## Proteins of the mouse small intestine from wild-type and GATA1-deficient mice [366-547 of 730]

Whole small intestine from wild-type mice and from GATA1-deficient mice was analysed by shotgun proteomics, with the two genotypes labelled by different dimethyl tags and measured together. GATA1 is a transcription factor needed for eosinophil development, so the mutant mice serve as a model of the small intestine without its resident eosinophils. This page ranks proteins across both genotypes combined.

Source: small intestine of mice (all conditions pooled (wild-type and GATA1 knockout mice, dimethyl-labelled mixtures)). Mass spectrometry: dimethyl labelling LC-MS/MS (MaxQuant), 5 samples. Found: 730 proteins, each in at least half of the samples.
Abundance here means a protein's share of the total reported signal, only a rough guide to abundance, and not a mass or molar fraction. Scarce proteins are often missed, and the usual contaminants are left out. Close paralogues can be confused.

Peptidyl-prolyl cis-trans isomerase FKBP4 (Fkbp4) [P30416]: 340 ppm, found in 4 of 5; Mitochondrial peptide methionine sulfoxide reductase (Msra) [Q9D6Y7]: 340 ppm, found in 4 of 5; Carnitine O-acetyltransferase (Crat) [P47934]: 340 ppm; Tubulin beta-5 chain (Tubb5/Tubb2b/Tubb2a/…) [P99024]: 340 ppm; Alanine aminotransferase 1 (Gpt) [Q8QZR5]: 340 ppm; Eukaryotic translation initiation factor 6 (Eif6) [O55135]: 340 ppm; Alpha-actinin-1 (Actn1) [Q7TPR4]: 340 ppm; Cytochrome b5 (Cyb5a) [P56395]: 340 ppm, found in 4 of 5; Dihydrolipoyllysine-residue acetyltransferase component of pyruvate dehydrogenase complex, mitochondrial (Dlat) [Q8BMF4]: 330 ppm; Glutaredoxin-3 (Glrx3) [Q9CQM9]: 330 ppm; Translationally-controlled tumor protein (Tpt1) [P63028]: 330 ppm; Microtubule-associated protein 4 (Map4) [P27546]: 330 ppm; Dihydrolipoyllysine-residue succinyltransferase component of 2-oxoglutarate dehydrogenase complex, mitochondrial (Dlst) [Q9D2G2]: 330 ppm; Valine--tRNA ligase (Vars1) [Q9Z1Q9]: 330 ppm; Ribosomal protein S6 kinase alpha-1 (Rps6ka1) [P18653]: 320 ppm; Interferon induced protein with tetratricopeptide repeats 1B like 2 (Ifit1bl2) [Q3U687]: 320 ppm; Proteasome activator complex subunit 2 (Psme2) [P97372]: 320 ppm; T-complex protein 1 subunit eta (Cct7) [P80313]: 320 ppm; Cullin-associated NEDD8-dissociated protein 1 (Cand1) [Q6ZQ38]: 320 ppm; NADP-dependent malic enzyme (Me1) [P06801]: 320 ppm.
Serpin H1 (Serpinh1) [P19324]: 310 ppm; Oxygen-dependent coproporphyrinogen-III oxidase, mitochondrial (Cpox) [P36552]: 310 ppm; Catenin delta-1 (Ctnnd1) [D3Z2H7]: 310 ppm; Mitochondrial fission 1 protein (Fis1) [Q9CQ92]: 310 ppm; Large ribosomal subunit protein uL13 (Rpl13a) [P19253]: 310 ppm; LIM domain and actin-binding protein 1 (Lima1) [Q9ERG0]: 300 ppm; Aldehyde dehydrogenase, cytosolic 1 (Aldh1a7) [O35945]: 300 ppm, found in 4 of 5; Polyadenylate-binding protein 1 (Pabpc1) [P29341]: 290 ppm; Small ribosomal subunit protein eS24 (Rps24) [P62849]: 290 ppm; Obg-like ATPase 1 (Ola1) [Q9CZ30]: 290 ppm; ATP-dependent RNA helicase A (Dhx9) [O70133]: 290 ppm, found in 4 of 5; Amine oxidase [copper-containing] 3 (Aoc3) [O70423]: 290 ppm; Na(+)/H(+) exchange regulatory cofactor NHE-RF3 (Pdzk1) [Q9JIL4]: 290 ppm; Caspase-6 (Casp6) [O08738]: 290 ppm, found in 4 of 5; 1-phosphatidylinositol 4,5-bisphosphate phosphodiesterase beta-3 (Plcb3) [P51432]: 290 ppm; Annexin A6 (Anxa6) [P14824]: 290 ppm; 26S proteasome non-ATPase regulatory subunit 2 (Psmd2) [Q8VDM4]: 290 ppm; Large ribosomal subunit protein eL18 (Rpl18) [P35980]: 290 ppm; Pyruvate dehydrogenase E1 component subunit alpha, somatic form, mitochondrial (Pdha1) [P35486]: 280 ppm; Threonine--tRNA ligase 1, cytoplasmic (Tars1) [Q9D0R2]: 280 ppm.
ATP-dependent 6-phosphofructokinase, platelet type (Pfkp) [Q9WUA3]: 280 ppm; Hsp90 co-chaperone Cdc37 (Cdc37) [Q61081]: 280 ppm; Mitochondrial carnitine/acylcarnitine carrier protein (Slc25a20) [Q9Z2Z6]: 280 ppm; Aminopeptidase B (Rnpep) [Q8VCT3]: 270 ppm; Cytochrome c oxidase subunit 4 isoform 1, mitochondrial (Cox4i1) [P19783]: 270 ppm; Lamin-B1 (Lmnb1) [P14733]: 270 ppm; Fatty acid-binding protein, adipocyte (Fabp4) [P04117]: 270 ppm, found in 4 of 5; S-adenosylhomocysteine hydrolase-like protein 1 (Ahcyl1/Ahcyl2) [Q80SW1]: 270 ppm; Sulfotransferase 2B1 (Sult2b1/Sult3a1) [O35400]: 270 ppm; Cysteine and glycine-rich protein 1 (Csrp1) [P97315]: 270 ppm, found in 4 of 5; RNA-binding protein FUS (Fus) [P56959]: 270 ppm; Pregnancy zone protein (Pzp) [Q61838]: 270 ppm; Neprilysin (Mme) [Q61391]: 260 ppm; Proteasome subunit beta type-8 (Psmb8) [P28063]: 260 ppm; Omega-amidase NIT2 (Nit2) [Q9JHW2]: 260 ppm; Glycine--tRNA ligase (Gars1) [Q9CZD3]: 260 ppm; Serine/threonine-protein phosphatase 2B catalytic subunit beta isoform (Ppp3cb) [P48453]: 260 ppm; T-complex protein 1 subunit epsilon (Cct5) [P80316]: 260 ppm; Leucine--tRNA ligase, cytoplasmic (Lars1) [Q8BMJ2]: 260 ppm; Translocon-associated protein subunit alpha (Ssr1) [Q9CY50]: 250 ppm.
Peptidyl-prolyl cis-trans isomerase D (Ppid) [Q9CR16]: 250 ppm; UDP-glucose:glycoprotein glucosyltransferase 1 (Uggt1) [Q6P5E4]: 250 ppm; 1,5-anhydro-D-fructose reductase (Akr1e2) [Q9DCT1]: 240 ppm; Kinesin-1 heavy chain (Kif5b/Kif5c/Kif5a) [Q61768]: 240 ppm; Stress-70 protein, mitochondrial (Hspa9) [P38647]: 240 ppm; Heterogeneous nuclear ribonucleoprotein F (Hnrnpf) [Q9Z2X1]: 240 ppm, found in 4 of 5; Leukotriene-B4 omega-hydroxylase 3 (Cyp4f14) [Q9EP75]: 240 ppm; Histone-binding protein RBBP7 (Rbbp7) [Q60973]: 240 ppm; ATP synthase F(0) complex subunit f, mitochondrial (Atp5mf) [P56135]: 240 ppm; Inactive pancreatic lipase-related protein 1 (Pnliprp1/Pnliprp2) [Q5BKQ4]: 240 ppm, found in 4 of 5; Mitochondrial 2-oxoglutarate/malate carrier protein (Slc25a11) [Q9CR62]: 230 ppm; Eukaryotic initiation factor 4A-I (Eif4a1/Eif4a2) [P60843]: 230 ppm, found in 4 of 5; Dihydropteridine reductase (Qdpr) [Q8BVI4]: 230 ppm; Staphylococcal nuclease domain-containing protein 1 (Snd1) [Q78PY7]: 230 ppm; ATP-dependent translocase ABCB1 (Abcb1a/Abcb1b) [P21447]: 230 ppm; Dynamin-like GTPase OPA1, mitochondrial (Opa1) [P58281]: 230 ppm; Mitochondrial proton/calcium exchanger protein (Letm1) [Q9Z2I0]: 230 ppm; Sodium/glucose cotransporter 1 (Slc5a1) [Q8C3K6]: 230 ppm, found in 4 of 5; Ras GTPase-activating-like protein IQGAP1 (Iqgap1) [Q9JKF1]: 230 ppm; RNA-binding protein 39 (Rbm39) [Q8VH51]: 220 ppm.
Coatomer subunit gamma-1 (Copg1) [Q9QZE5]: 220 ppm; Protein transport protein Sec23A (Sec23a) [Q01405]: 220 ppm; Phosphomannomutase 2 (Pmm2) [Q9Z2M7]: 220 ppm, found in 4 of 5; Cadherin-1 (Cdh1) [P09803]: 220 ppm; Coronin-1A (Coro1a) [O89053]: 220 ppm; D-beta-hydroxybutyrate dehydrogenase, mitochondrial (Bdh1) [Q80XN0]: 220 ppm; Plasminogen receptor (KT) (Plgrkt) [Q9D3P8]: 220 ppm, found in 4 of 5; Annexin A5 (Anxa5) [P48036]: 220 ppm; Insulin-degrading enzyme (Ide) [Q9JHR7]: 210 ppm; Thioredoxin domain-containing protein 5 (Txndc5) [Q91W90]: 210 ppm; Apoptosis-inducing factor 1, mitochondrial (Aifm1) [Q9Z0X1]: 210 ppm; Coatomer subunit beta' (Copb2) [O55029]: 210 ppm; Phosphopentomutase (Pgm2) [Q7TSV4]: 210 ppm; Large ribosomal subunit protein eL13 (Rpl13) [P47963]: 210 ppm; 6-phosphogluconate dehydrogenase, decarboxylating (Pgd) [Q9DCD0]: 210 ppm; Enoyl-CoA delta isomerase 1, mitochondrial (Eci1) [P42125]: 210 ppm; Cystathionine gamma-lyase (Cth) [Q8VCN5]: 210 ppm; Dihydropyrimidinase-related protein 2 (Dpysl2) [O08553]: 210 ppm; Endoplasmic reticulum aminopeptidase 1 (Erap1) [Q9EQH2]: 210 ppm; Thioredoxin-dependent peroxide reductase, mitochondrial (Prdx3) [P20108]: 210 ppm.
Catenin beta-1 (Ctnnb1) [Q02248]: 200 ppm, found in 4 of 5; Calpain small subunit 1 (Capns1/Capns2) [O88456]: 200 ppm; 26S proteasome non-ATPase regulatory subunit 11 (Psmd11) [Q8BG32]: 200 ppm; Isoamyl acetate-hydrolyzing esterase 1 homolog (Iah1) [Q9DB29]: 200 ppm; Calpain-1 catalytic subunit (Capn1) [O35350]: 200 ppm, found in 4 of 5; Regulator of nonsense transcripts 1 (Upf1) [Q9EPU0]: 200 ppm; DNA topoisomerase 1 (Top1) [Q04750]: 200 ppm; Dynactin subunit 1 (Dctn1) [O08788]: 200 ppm; Annexin A11 (Anxa11) [P97384]: 200 ppm, found in 4 of 5; Galactokinase (Galk1) [Q9R0N0]: 200 ppm; 26S proteasome non-ATPase regulatory subunit 3 (Psmd3) [P14685]: 200 ppm; Ubiquitin carboxyl-terminal hydrolase 5 (Usp5) [P56399]: 200 ppm, found in 4 of 5; Selenium-binding protein 2 (Selenbp2/Selenbp1) [Q63836]: 190 ppm; 2-acylglycerol O-acyltransferase 2 (Mogat2) [Q80W94]: 190 ppm; L-lactate dehydrogenase B chain (Ldhb) [P16125]: 190 ppm; Cytochrome c oxidase subunit 6C (Cox6c) [Q9CPQ1]: 190 ppm; Solute carrier family 25 member 3 (Slc25a3) [Q8VEM8]: 190 ppm; Glutathione peroxidase 2 (Gpx2) [Q9JHC0]: 190 ppm; Tropomyosin alpha-4 chain (Tpm4) [Q6IRU2]: 190 ppm, found in 3 of 5; Eukaryotic translation initiation factor 4 gamma 1 (Eif4g1) [Q6NZJ6]: 190 ppm.
Ras-related protein Rab-18 (Rab18) [P35293]: 190 ppm; Programmed cell death 6-interacting protein (Pdcd6ip) [Q9WU78]: 190 ppm, found in 4 of 5; Amino acid transporter heavy chain SLC3A1 (Slc3a1) [Q91WV7]: 180 ppm; Fatty acid synthase (Fasn) [P19096]: 180 ppm; Triosephosphate isomerase (Tpi1) [P17751]: 180 ppm; Immunoglobulin kappa constant (Igkc) [P01837]: 180 ppm; N-alpha-acetyltransferase 15, NatA auxiliary subunit (Naa15/Naa16) [Q80UM3]: 180 ppm; Inositol-3-phosphate synthase 1 (Isyna1) [Q9JHU9]: 180 ppm; Succinate-semialdehyde dehydrogenase, mitochondrial (Aldh5a1) [Q8BWF0]: 180 ppm, found in 4 of 5; Coatomer subunit zeta-1 (Copz1) [P61924]: 180 ppm; Carnitine O-palmitoyltransferase 1, liver isoform (Cpt1a) [P97742]: 180 ppm; Sulfotransferase (Gm766) [Q3UN63]: 180 ppm; Small ribosomal subunit protein eS10 (Rps10) [P63325]: 180 ppm; AP-2 complex subunit alpha-2 (Ap2a2) [P17427]: 180 ppm; NADH dehydrogenase [ubiquinone] 1 alpha subcomplex subunit 6 (Ndufa6) [Q9CQZ5]: 180 ppm, found in 3 of 5; 26S proteasome non-ATPase regulatory subunit 1 (Psmd1) [Q3TXS7]: 170 ppm, found in 4 of 5; Proliferation-associated protein 2G4 (Pa2g4) [P50580]: 170 ppm; Core histone macro-H2A.1 (Macroh2a1) [Q9QZQ8]: 170 ppm, found in 4 of 5; Glutathione peroxidase 1 (Gpx1) [P11352]: 170 ppm, found in 4 of 5; Filamin-C (Flnc) [Q8VHX6]: 170 ppm.
Heat shock 70 kDa protein 4 (Hspa4) [Q61316]: 170 ppm; Arginine--tRNA ligase, cytoplasmic (Rars1) [Q9D0I9]: 170 ppm; Sorting nexin-9 (Snx9) [Q91VH2]: 170 ppm; Sec1 family domain-containing protein 1 (Scfd1) [Q8BRF7]: 170 ppm; Nuclear autoantigenic sperm protein (Nasp) [Q99MD9]: 170 ppm; Protein arginine N-methyltransferase 1 (Prmt1) [Q9JIF0]: 170 ppm; 26S proteasome regulatory subunit 6A (Psmc3) [O88685]: 170 ppm; Sphingosine-1-phosphate lyase 1 (Sgpl1) [Q8R0X7]: 160 ppm; Lupus La protein homolog (Ssb) [P32067]: 160 ppm, found in 4 of 5; Proteasome subunit alpha type-3 (Psma3) [O70435]: 160 ppm, found in 4 of 5; Phenylalanine--tRNA ligase beta subunit (Farsb) [Q9WUA2]: 160 ppm, found in 4 of 5; ATP-citrate synthase (Acly) [Q91V92]: 160 ppm; Calnexin (Canx) [P35564]: 160 ppm; Nicotinamide phosphoribosyltransferase (Nampt) [Q99KQ4]: 160 ppm, found in 4 of 5; Desmoplakin (Dsp) [E9Q557]: 160 ppm; Delta-1-pyrroline-5-carboxylate synthase (Aldh18a1) [Q9Z110]: 160 ppm; Peroxisomal multifunctional enzyme type 2 (Hsd17b4) [P51660]: 160 ppm; 26S proteasome non-ATPase regulatory subunit 6 (Psmd6) [Q99JI4]: 160 ppm, found in 4 of 5; Mitochondrial inner membrane m-AAA protease component AFG3L2 (Afg3l2) [Q8JZQ2]: 150 ppm; UDP-N-acetylhexosamine pyrophosphorylase-like protein 1 (Uap1l1) [Q3TW96]: 150 ppm.
Antithrombin-III (Serpinc1) [P32261]: 150 ppm; Importin-5 (Ipo5) [Q8BKC5]: 150 ppm; 116 kDa U5 small nuclear ribonucleoprotein component (Eftud2) [O08810]: 150 ppm; Protein FAM162A (Fam162a) [Q9D6U8]: 150 ppm; Epoxide hydrolase 1 (Ephx1) [Q9D379]: 150 ppm; Lysosomal alpha-mannosidase (Man2b1) [O09159]: 150 ppm, found in 4 of 5; NADH dehydrogenase [ubiquinone] iron-sulfur protein 3, mitochondrial (Ndufs3) [Q9DCT2]: 140 ppm; 26S proteasome regulatory subunit 8 (Psmc5) [P62196]: 140 ppm; Gelsolin (Gsn) [P13020]: 140 ppm, found in 4 of 5; Acylamino-acid-releasing enzyme (Apeh) [Q8R146]: 140 ppm, found in 4 of 5; Mitochondrial carrier homolog 2 (Mtch2) [Q791V5]: 140 ppm; 26S proteasome regulatory subunit 4 (Psmc1) [P62192]: 140 ppm; Plastin-2 (Lcp1) [Q61233]: 140 ppm, found in 4 of 5; BOS complex subunit NOMO1 (Nomo1) [Q6GQT9]: 140 ppm; Ornithine transcarbamylase, mitochondrial (Otc) [P11725]: 140 ppm, found in 4 of 5; Tyrosine--tRNA ligase, cytoplasmic (Yars1) [Q91WQ3]: 140 ppm; Dynamin-3 (Dnm3) [Q8BZ98]: 140 ppm; Serine-threonine kinase receptor-associated protein (Strap) [Q9Z1Z2]: 140 ppm; Ras-related protein Rab-2A (Rab2a/Rab2b) [P53994]: 130 ppm; Unconventional myosin-VI (Myo6) [Q64331]: 130 ppm.
Protein LZIC (Lzic) [Q8K3C3]: 130 ppm; Chromodomain-helicase-DNA-binding protein 4 (Chd4) [Q6PDQ2]: 130 ppm.